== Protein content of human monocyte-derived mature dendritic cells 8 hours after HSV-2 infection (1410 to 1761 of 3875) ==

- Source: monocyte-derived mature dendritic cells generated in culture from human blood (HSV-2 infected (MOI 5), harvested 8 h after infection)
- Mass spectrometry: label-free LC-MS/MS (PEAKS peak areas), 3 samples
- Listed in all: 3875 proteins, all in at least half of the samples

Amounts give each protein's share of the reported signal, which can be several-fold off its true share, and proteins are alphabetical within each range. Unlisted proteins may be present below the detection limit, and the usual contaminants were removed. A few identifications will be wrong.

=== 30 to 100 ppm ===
gene name	name	organism
ABCF1	ATP-binding cassette sub-family F member 1	Homo sapiens
ABHD12	Lysophosphatidylserine lipase ABHD12	Homo sapiens
ABHD16A	Phosphatidylserine lipase ABHD16A	Homo sapiens
ACADM	Medium-chain specific acyl-CoA dehydrogenase, mitochondrial	Homo sapiens
ACBD3	Golgi resident protein GCP60	Homo sapiens
ACE	Angiotensin-converting enzyme	Homo sapiens
ACIN1	Apoptotic chromatin condensation inducer in the nucleus	Homo sapiens
ACO1	Cytoplasmic aconitate hydratase	Homo sapiens
ACOT2	Acyl-coenzyme A thioesterase 2 mitochondrial	Homo sapiens
ACSF2	Medium-chain acyl-CoA ligase ACSF2, mitochondrial	Homo sapiens
ACSS2	Acetyl-coenzyme A synthetase, cytoplasmic	Homo sapiens
ADA	Adenosine deaminase	Homo sapiens
ADISSP	Adipose-secreted signaling protein	Homo sapiens
ADRM1	Proteasomal ubiquitin receptor ADRM1	Homo sapiens
ADSL	Adenylosuccinate lyase	Homo sapiens
AFDN	Afadin	Homo sapiens
AGA	N(4)-(beta-N-acetylglucosaminyl)-L-asparaginase	Homo sapiens
AGK	Acylglycerol kinase mitochondrial	Homo sapiens
AK3	GTP:AMP phosphotransferase AK3, mitochondrial	Homo sapiens
AKAP12	A-kinase anchor protein 12	Homo sapiens
ALAD	Delta-aminolevulinic acid dehydratase	Homo sapiens
ALDH4A1	Delta-1-pyrroline-5-carboxylate dehydrogenase, mitochondrial	Homo sapiens
ALOX5	Polyunsaturated fatty acid 5-lipoxygenase	Homo sapiens
ANKRD44	Serine/threonine-protein phosphatase 6 regulatory ankyrin repeat subunit B	Homo sapiens
ANO6	Anoctamin-6	Homo sapiens
AP3D1	AP-3 complex subunit delta-1	Homo sapiens
AP3M1	AP-3 complex subunit mu-1	Homo sapiens
AP3S1	AP-3 complex subunit sigma-1	Homo sapiens
APOL2	Apolipoprotein L2	Homo sapiens
APPL1	DCC-interacting protein 13-alpha	Homo sapiens
ARF1	ADP-ribosylation factor 1	Homo sapiens
ARHGAP10	Rho GTPase-activating protein 10	Homo sapiens
ARPC5L	Actin-related protein 2/3 complex subunit 5-like protein	Homo sapiens
ARRB2	Beta-arrestin-2	Homo sapiens
ASPH	Aspartyl/asparaginyl beta-hydroxylase	Homo sapiens
ATG7	Ubiquitin-like modifier-activating enzyme ATG7	Homo sapiens
ATXN2L	Ataxin-2-like protein	Homo sapiens
BIN2	Bridging integrator 2	Homo sapiens
BPNT1	3'(2'),5'-bisphosphate nucleotidase 1	Homo sapiens
BRCC3	Lys-63-specific deubiquitinase BRCC36	Homo sapiens
BRK1	Protein BRICK1	Homo sapiens
BROX	BRO1 domain-containing protein BROX	Homo sapiens
C17orf62	Essential for reactive oxygen species protein	Homo sapiens
CAB39	Calcium-binding protein 39	Homo sapiens
CAD	CAD protein	Homo sapiens
CAMK2D	Calcium/calmodulin-dependent protein kinase (CaM kinase) II delta isoform CRA_e	Homo sapiens
CARM1	Histone-arginine methyltransferase CARM1	Homo sapiens
CARS	Cysteine--tRNA ligase cytoplasmic	Homo sapiens
CASP1	Caspase	Homo sapiens
CBL	E3 ubiquitin-protein ligase CBL	Homo sapiens
CCDC47	PAT complex subunit CCDC47	Homo sapiens
CCL22	C-C motif chemokine 22	Homo sapiens
CD180	CD180 antigen	Homo sapiens
CD58	CD58 antigen (Lymphocyte function-associated antigen 3) isoform CRA_c	Homo sapiens
CD84	SLAM family member 5	Homo sapiens
CHP1	Calcineurin B homologous protein 1	Homo sapiens
CIAPIN1	Anamorsin	Homo sapiens
CIRBP	Cold-inducible RNA-binding protein	Homo sapiens
CLCN7	H(+)/Cl(-) exchange transporter 7	Homo sapiens
CLPTM1	Putative lipid scramblase CLPTM1	Homo sapiens
CMAS	N-acylneuraminate cytidylyltransferase	Homo sapiens
CNBP	CCHC-type zinc finger nucleic acid binding protein	Homo sapiens
CNP	2',3'-cyclic-nucleotide 3'-phosphodiesterase	Homo sapiens
COMMD4	COMM domain-containing protein 4	Homo sapiens
COPS2	COP9 signalosome complex subunit 2	Homo sapiens
COPS5	COP9 signalosome complex subunit 5	Homo sapiens
COPS8	COP9 signalosome complex subunit 8	Homo sapiens
CPOX	Oxygen-dependent coproporphyrinogen-III oxidase, mitochondrial	Homo sapiens
CPT2	Carnitine O-palmitoyltransferase 2, mitochondrial	Homo sapiens
CRK	Adapter molecule crk	Homo sapiens
CSDE1	Cold shock domain-containing protein E1	Homo sapiens
CSNK2A2	Casein kinase II subunit alpha'	Homo sapiens
CSTF2	Cleavage stimulation factor subunit 2	Homo sapiens
CTBS	Di-N-acetylchitobiase	Homo sapiens
CTNNA1	Catenin (Cadherin-associated protein) alpha 1 102kDa isoform CRA_a	Homo sapiens
CTSH	Pro-cathepsin H	Homo sapiens
CUL1	Cullin-1	Homo sapiens
CVC1	Capsid vertex component 1	Human herpesvirus 1
CVC2	Capsid vertex component 2	Human herpesvirus 1
CYB5R1	NADH-cytochrome b5 reductase 1	Homo sapiens
CYP2S1	Cytochrome P450 2S1	Homo sapiens
DAPP1	Dual adapter for phosphotyrosine and 3-phosphotyrosine and 3-phosphoinositide	Homo sapiens
DCK	Deoxycytidine kinase	Homo sapiens
DCTN3	Dynactin subunit 3	Homo sapiens
DCXR	L-xylulose reductase	Homo sapiens
DDRGK1	DDRGK domain-containing protein 1	Homo sapiens
DDX23	Probable ATP-dependent RNA helicase DDX23	Homo sapiens
DDX42	ATP-dependent RNA helicase DDX42	Homo sapiens
DHCR7	7-dehydrocholesterol reductase	Homo sapiens
DHRS9	Dehydrogenase/reductase SDR family member 9	Homo sapiens
DIABLO	Diablo IAP-binding mitochondrial protein	Homo sapiens
DLGAP4	Disks large-associated protein 4	Homo sapiens
DNAJB1	DnaJ homolog subfamily B member 1	Homo sapiens
DNAJB6	DnaJ homolog subfamily B member 6	Homo sapiens
DNAJC7	DnaJ homolog subfamily C member 7	Homo sapiens
DPP9	Dipeptidyl peptidase 9	Homo sapiens
DRAP1	Dr1-associated corepressor	Homo sapiens
DYNC1LI1	Cytoplasmic dynein 1 light intermediate chain 1	Homo sapiens
DYNLL2	Dynein light chain 2, cytoplasmic	Homo sapiens
ECHDC1	Ethylmalonyl-CoA decarboxylase	Homo sapiens
EDC4	Enhancer of mRNA-decapping protein 4	Homo sapiens
EDF1	Endothelial differentiation-related factor 1	Homo sapiens
EIF2A	Eukaryotic translation initiation factor 2A	Homo sapiens
EIF4B	Eukaryotic translation initiation factor 4B	Homo sapiens
EIF5B	Eukaryotic translation initiation factor 5B	Homo sapiens
ENO3	Beta-enolase	Homo sapiens
ENOPH1	Enolase-phosphatase E1	Homo sapiens
EPPK1	Epiplakin	Homo sapiens
EPS15L1	Epidermal growth factor receptor substrate 15-like 1	Homo sapiens
F8A1	40-kDa huntingtin-associated protein	Homo sapiens
FAF2	FAS-associated factor 2	Homo sapiens
FAHD1	Oxaloacetate tautomerase FAHD1, mitochondrial	Homo sapiens
FAM98B	Protein FAM98B	Homo sapiens
FARSA	Phenylalanine--tRNA ligase alpha subunit	Homo sapiens
FAT4	Protocadherin Fat 4	Homo sapiens
FCGR2B	Low affinity immunoglobulin gamma Fc region receptor II-b	Homo sapiens
FNTA	Protein farnesyltransferase/geranylgeranyltransferase type-1 subunit alpha	Homo sapiens
GAK	Cyclin-G-associated kinase	Homo sapiens
GALE	UDP-glucose 4-epimerase	Homo sapiens
GBE1	1 4-alpha-glucan-branching enzyme	Homo sapiens
gC	Envelope glycoprotein C	Human herpesvirus 1
GGH	Gamma-glutamyl hydrolase	Homo sapiens
GIT1	ARF GTPase-activating protein GIT1	Homo sapiens
GMFB	Glia maturation factor beta	Homo sapiens
GMIP	GEM-interacting protein	Homo sapiens
GMPPA	Mannose-1-phosphate guanylyltransferase regulatory subunit alpha	Homo sapiens
GRAMD1A	Protein Aster-A	Homo sapiens
GRPEL1	GrpE protein homolog 1, mitochondrial	Homo sapiens
GSDMD	Gasdermin domain containing 1 isoform CRA_d	Homo sapiens
HAGH	Hydroxyacylglutathione hydrolase, mitochondrial	Homo sapiens
HCFC1	Host cell factor 1	Homo sapiens
HCN2	Potassium/sodium hyperpolarization-activated cyclic nucleotide-gated channel 2	Homo sapiens
HEXB	Beta-hexosaminidase subunit beta	Homo sapiens
HKDC1	Hexokinase HKDC1	Homo sapiens
HMGB3	High mobility group protein B3	Homo sapiens
HP1BP3	Heterochromatin protein 1-binding protein 3	Homo sapiens
HSD17B11	Estradiol 17-beta-dehydrogenase 11	Homo sapiens
HSPE1-MOB4	HSPE1-MOB4 readthrough	Homo sapiens
IDE	Insulin-degrading enzyme	Homo sapiens
IFIT3	Interferon-induced protein with tetratricopeptide repeats 3	Homo sapiens
IGF2R	Cation-independent mannose-6-phosphate receptor	Homo sapiens
IKBKG	NF-kappa-B essential modulator	Homo sapiens
ILVBL	2-hydroxyacyl-CoA lyase 2	Homo sapiens
INPP5D	Phosphatidylinositol 3,4,5-trisphosphate 5-phosphatase 1	Homo sapiens
IPO5	Importin-5	Homo sapiens
IPO9	Importin-9	Homo sapiens
ITPA	Inosine triphosphate pyrophosphatase	Homo sapiens
KCNAB2	Voltage-gated potassium channel subunit beta-2	Homo sapiens
KYAT3	Kynurenine--oxoglutarate transaminase 3	Homo sapiens
LAMTOR2	Ragulator complex protein LAMTOR2	Homo sapiens
LSM3	U6 snRNA-associated Sm-like protein LSm3	Homo sapiens
LSM8	LSM8 homolog U6 small nuclear RNA associated (S. cerevisiae) isoform CRA_a	Homo sapiens
LSS	Lanosterol synthase	Homo sapiens
LUC7L2	Putative RNA-binding protein Luc7-like 2	Homo sapiens
LYST	Lysosomal-trafficking regulator	Homo sapiens
MAGOH	Protein mago nashi homolog	Homo sapiens
MAP2K4	Dual specificity mitogen-activated protein kinase kinase 4	Homo sapiens
MAPK13	Mitogen-activated protein kinase 13	Homo sapiens
MAPKAPK3	MAP kinase-activated protein kinase 3	Homo sapiens
MBNL1	Muscleblind-like protein 1	Homo sapiens
MCCC2	Methylcrotonoyl-CoA carboxylase beta chain, mitochondrial	Homo sapiens
MCTS1	Malignant T-cell-amplified sequence 1	Homo sapiens
MEMO1	Protein MEMO1	Homo sapiens
METAP1	Methionine aminopeptidase 1	Homo sapiens
MGAT1	Alpha-1,3-mannosyl-glycoprotein 2-beta-N-acetylglucosaminyltransferase	Homo sapiens
MGST3	Glutathione S-transferase 3, mitochondrial	Homo sapiens
MOSPD2	Motile sperm domain-containing protein 2	Homo sapiens
MPDU1	Mannose-P-dolichol utilization defect 1 protein	Homo sapiens
MSMO1	Methylsterol monooxygenase 1	Homo sapiens
MSRA	Mitochondrial peptide methionine sulfoxide reductase	Homo sapiens
MTCH2	Mitochondrial carrier homolog 2	Homo sapiens
MTHFD1	C-1-tetrahydrofolate synthase, cytoplasmic	Homo sapiens
MYH6	Myosin-6	Homo sapiens
MYO1E	Unconventional myosin-Ie	Homo sapiens
NAA10	N-alpha-acetyltransferase 10	Homo sapiens
NAGA	Alpha-N-acetylgalactosaminidase	Homo sapiens
NAP1L4	Nucleosome assembly protein 1-like 4	Homo sapiens
NAPRT	Nicotinate phosphoribosyltransferase	Homo sapiens
NAXE	NAD(P)H-hydrate epimerase	Homo sapiens
NCBP1	Nuclear cap-binding protein subunit 1	Homo sapiens
NCSTN	Nicastrin	Homo sapiens
NDE1	Nuclear distribution protein nudE homolog 1	Homo sapiens
NDUFA13	NADH dehydrogenase [ubiquinone] 1 alpha subcomplex subunit 13	Homo sapiens
NDUFA5	NADH dehydrogenase [ubiquinone] 1 alpha subcomplex subunit 5	Homo sapiens
NDUFA8	NADH dehydrogenase [ubiquinone] 1 alpha subcomplex subunit 8	Homo sapiens
NDUFA9	NADH dehydrogenase [ubiquinone] 1 alpha subcomplex subunit 9, mitochondrial	Homo sapiens
NDUFS3	NADH dehydrogenase [ubiquinone] iron-sulfur protein 3, mitochondrial	Homo sapiens
NDUFS5	NADH dehydrogenase [ubiquinone] iron-sulfur protein 5	Homo sapiens
NDUFV2	NADH dehydrogenase [ubiquinone] flavoprotein 2, mitochondrial	Homo sapiens
NECTIN2	Nectin-2	Homo sapiens
NHERF1	Na(+)/H(+) exchange regulatory cofactor NHE-RF1	Homo sapiens
NIPSNAP3A	Protein NipSnap homolog 3A	Homo sapiens
NMI	N-myc-interactor	Homo sapiens
NOMO3	BOS complex subunit NOMO3	Homo sapiens
NPTN	Neuroplastin	Homo sapiens
NUB1	NEDD8 ultimate buster 1	Homo sapiens
NUBP1	Cytosolic Fe-S cluster assembly factor NUBP1	Homo sapiens
NUFIP2	FMR1-interacting protein NUFIP2	Homo sapiens
NUP107	Nuclear pore complex protein Nup107	Homo sapiens
NUP133	Nuclear pore complex protein Nup133	Homo sapiens
NUP50	Nuclear pore complex protein Nup50	Homo sapiens
NUP54	Nucleoporin p54	Homo sapiens
OGFR	Opioid growth factor receptor	Homo sapiens
OSBP	Oxysterol-binding protein 1	Homo sapiens
OSBPL8	Oxysterol-binding protein-related protein 8	Homo sapiens
PARP4	Protein mono-ADP-ribosyltransferase PARP4	Homo sapiens
PBDC1	Protein PBDC1	Homo sapiens
PCYT1A	Choline-phosphate cytidylyltransferase A	Homo sapiens
PDCD4	Programmed cell death protein 4	Homo sapiens
PDXDC1	Pyridoxal-dependent decarboxylase domain-containing protein 1	Homo sapiens
PECAM1	Platelet endothelial cell adhesion molecule	Homo sapiens
PEF1	Peflin	Homo sapiens
PEX19	Peroxisomal biogenesis factor 19	Homo sapiens
PFDN5	Prefoldin subunit 5	Homo sapiens
PFDN6	Prefoldin subunit 6	Homo sapiens
PGM1	Phosphoglucomutase-1	Homo sapiens
PGP	Glycerol-3-phosphate phosphatase	Homo sapiens
PGRMC2	Membrane-associated progesterone receptor component 2	Homo sapiens
PIK3R1	Phosphatidylinositol 3-kinase regulatory subunit alpha	Homo sapiens
PIR	Pirin	Homo sapiens
PKN1	Serine/threonine-protein kinase N1	Homo sapiens
PLOD3	Multifunctional procollagen lysine hydroxylase and glycosyltransferase LH3	Homo sapiens
POLR2C	DNA-directed RNA polymerase II subunit RPB3	Homo sapiens
PON2	Serum paraoxonase/arylesterase 2	Homo sapiens
PPP1R14B	Protein phosphatase 1 regulatory subunit 14B	Homo sapiens
PPP1R9B	Neurabin-2	Homo sapiens
PPP5C	Serine/threonine-protein phosphatase	Homo sapiens
PPP6C	Serine/threonine-protein phosphatase 6 catalytic subunit	Homo sapiens
PPP6R1	Serine/threonine-protein phosphatase 6 regulatory subunit 1	Homo sapiens
PREX1	Phosphatidylinositol 3,4,5-trisphosphate-dependent Rac exchanger 1 protein	Homo sapiens
PRKACA	cAMP-dependent protein kinase catalytic subunit alpha	Homo sapiens
PRKCB	Protein kinase C beta type	Homo sapiens
PRPF40A	Pre-mRNA-processing factor 40 homolog A	Homo sapiens
PRPS1L1	Ribose-phosphate pyrophosphokinase 3	Homo sapiens
PRPS2	Ribose-phosphate pyrophosphokinase 2	Homo sapiens
PSMD4	26S proteasome non-ATPase regulatory subunit 4	Homo sapiens
PSMD5	26S proteasome non-ATPase regulatory subunit 5	Homo sapiens
PSMD7	26S proteasome non-ATPase regulatory subunit 7	Homo sapiens
PSME3	Proteasome activator complex subunit 3	Homo sapiens
PTPN12	Tyrosine-protein phosphatase non-receptor type 12	Homo sapiens
PTPRJ	Receptor-type tyrosine-protein phosphatase eta	Homo sapiens
PVR	Poliovirus receptor	Homo sapiens
PXN	Paxillin	Homo sapiens
RAB11FIP1	Rab11 family-interacting protein 1	Homo sapiens
RAB6C	Ras-related protein Rab-6C	Homo sapiens
RAB8A	Ras-related protein Rab-8A	Homo sapiens
RABEP1	Rab GTPase-binding effector protein 1	Homo sapiens
RABEPK	Rab9 effector protein with kelch motifs	Homo sapiens
RAD23A	UV excision repair protein RAD23 homolog A	Homo sapiens
RANBP2	E3 SUMO-protein ligase RanBP2	Homo sapiens
RBM39	RNA-binding protein 39	Homo sapiens
RDX	Radixin	Homo sapiens
RELB	Transcription factor RelB	Homo sapiens
RGS10	Regulator of G-protein signaling 10	Homo sapiens
RHEB	GTP-binding protein Rheb	Homo sapiens
RIPK2	Receptor-interacting serine/threonine-protein kinase 2	Homo sapiens
RP1	Oxygen-regulated protein 1	Homo sapiens
RPA2	Replication protein A 32 kDa subunit	Homo sapiens
RPA3	Replication protein A 14 kDa subunit	Homo sapiens
RPL9	Large ribosomal subunit protein uL6	Homo sapiens
RPS6KA1	Ribosomal protein S6 kinase	Homo sapiens
RRAGC	Ras-related GTP-binding protein C	Homo sapiens
RTN4	Reticulon	Homo sapiens
RUVBL2	RuvB-like 2	Homo sapiens
SAE1	SUMO-activating enzyme subunit 1	Homo sapiens
SART3	Spliceosome associated factor 3, U4/U6 recycling protein	Homo sapiens
SEC23B	Protein transport protein Sec23B	Homo sapiens
SEC23IP	SEC23-interacting protein	Homo sapiens
SEL1L	Protein sel-1 homolog 1	Homo sapiens
SELENOF	Selenoprotein F	Homo sapiens
SEPHS1	Selenide, water dikinase 1	Homo sapiens
SETD3	Actin-histidine N-methyltransferase	Homo sapiens
SF3A2	Splicing factor 3A subunit 2	Homo sapiens
SH3GL1	Endophilin-A2	Homo sapiens
SH3GLB1	Endophilin-B1	Homo sapiens
SKAP2	Src kinase-associated phosphoprotein 2	Homo sapiens
SLC12A9	Solute carrier family 12 member 9	Homo sapiens
SLC35A4	SLC35A4 upstream open reading frame protein	Homo sapiens
SLIRP	SRA stem-loop-interacting RNA-binding protein mitochondrial	Homo sapiens
SLK	STE20-like serine/threonine-protein kinase	Homo sapiens
SMAP1	Stromal membrane-associated protein 1	Homo sapiens
SMAP2	Stromal membrane-associated protein 2	Homo sapiens
SNAP23	Synaptosomal-associated protein 23	Homo sapiens
SNRNP200	U5 small nuclear ribonucleoprotein 200 kDa helicase	Homo sapiens
SNRNP40	U5 small nuclear ribonucleoprotein 40 kDa protein	Homo sapiens
SNRPA	U1 small nuclear ribonucleoprotein A	Homo sapiens
SNX11	Sorting nexin-11	Homo sapiens
SNX27	Sorting nexin-27	Homo sapiens
SORT1	Sortilin	Homo sapiens
SPAG9	C-Jun-amino-terminal kinase-interacting protein 4	Homo sapiens
SPNS1	Protein spinster homolog 1	Homo sapiens
SPPL2A	Signal peptide peptidase-like 2A	Homo sapiens
SRC	Proto-oncogene tyrosine-protein kinase Src	Homo sapiens
SRPRA	Signal recognition particle receptor subunit alpha	Homo sapiens
SRPRB	Signal recognition particle receptor subunit beta	Homo sapiens
SRSF4	Serine/arginine-rich-splicing factor 4	Homo sapiens
SSR3	Translocon-associated protein subunit gamma	Homo sapiens
SSRP1	FACT complex subunit SSRP1	Homo sapiens
STIM1	Stromal interaction molecule 1	Homo sapiens
STOML2	Stomatin-like protein 2 mitochondrial	Homo sapiens
STUB1	E3 ubiquitin-protein ligase CHIP	Homo sapiens
STX11	Syntaxin-11	Homo sapiens
STX4	Syntaxin-4	Homo sapiens
SULT1A1	Sulfotransferase 1A1	Homo sapiens
SUPT16H	FACT complex subunit SPT16	Homo sapiens
SURF4	Surfeit locus protein 4	Homo sapiens
SYPL1	Synaptophysin-like protein 1	Homo sapiens
TAF15	TATA-binding protein-associated factor 2N	Homo sapiens
TAOK3	Serine/threonine-protein kinase TAO3	Homo sapiens
TAP2	Antigen peptide transporter 2	Homo sapiens
TAX1BP3	Tax1-binding protein 3	Homo sapiens
TBC1D5	TBC1 domain family member 5	Homo sapiens
TBL2	Transducin beta-like protein 2	Homo sapiens
TECR	Very-long-chain enoyl-CoA reductase	Homo sapiens
TIAL1	Nucleolysin TIAR	Homo sapiens
TM9SF4	Transmembrane 9 superfamily member	Homo sapiens
TMX3	Protein disulfide-isomerase TMX3	Homo sapiens
TOP1	DNA topoisomerase 1	Homo sapiens
TPM3	Tropomyosin alpha-3 chain	Homo sapiens
TPMT	Thiopurine S-methyltransferase	Homo sapiens
TPR	Nucleoprotein TPR	Homo sapiens
TRAPPC3	Trafficking protein particle complex subunit 3	Homo sapiens
TRX1	Triplex capsid protein 1	Human herpesvirus 1
TUBA4A	Tubulin alpha-4A chain	Homo sapiens
TYROBP	TYRO protein tyrosine kinase-binding protein	Homo sapiens
UBA3	NEDD8-activating enzyme E1 catalytic subunit	Homo sapiens
UBA7	Ubiquitin-like modifier-activating enzyme 7	Homo sapiens
UBE3C	Ubiquitin-protein ligase E3C	Homo sapiens
UBQLN1	Ubiquilin-1	Homo sapiens
UCHL3	Ubiquitin carboxyl-terminal hydrolase isozyme L3	Homo sapiens
UFL1	E3 UFM1-protein ligase 1	Homo sapiens
UL13	Serine/threonine-protein kinase UL13	Human herpesvirus 1
UL41	Virion host shutoff protein	Human herpesvirus 1
UL46	Tegument protein UL46	Human herpesvirus 1
UROD	Uroporphyrinogen decarboxylase	Homo sapiens
USP15	Ubiquitin carboxyl-terminal hydrolase 15	Homo sapiens
USP7	Ubiquitin carboxyl-terminal hydrolase 7	Homo sapiens
USP8	Ubiquitin carboxyl-terminal hydrolase 8	Homo sapiens
VAMP7	Vesicle-associated membrane protein 7	Homo sapiens
VAMP8	Vesicle-associated membrane protein 8	Homo sapiens
VAPB	Vesicle-associated membrane protein-associated protein B/C	Homo sapiens
VBP1	Prefoldin subunit 3	Homo sapiens
VDAC1	Non-selective voltage-gated ion channel VDAC1	Homo sapiens
VDAC2	Voltage-dependent anion-selective channel protein 2	Homo sapiens
VPS16	Vacuolar protein sorting-associated protein 16 homolog	Homo sapiens
VPS18	Vacuolar protein sorting-associated protein 18 homolog	Homo sapiens
VPS28	Vacuolar protein sorting-associated protein 28 homolog	Homo sapiens
VPS4A	Vacuolar protein sorting-associated protein 4A	Homo sapiens
WBP2	WW domain-binding protein 2	Homo sapiens
WDFY1	WD repeat and FYVE domain-containing protein 1	Homo sapiens
WIPI2	WD repeat domain phosphoinositide-interacting protein 2	Homo sapiens
XPO7	Exportin-7	Homo sapiens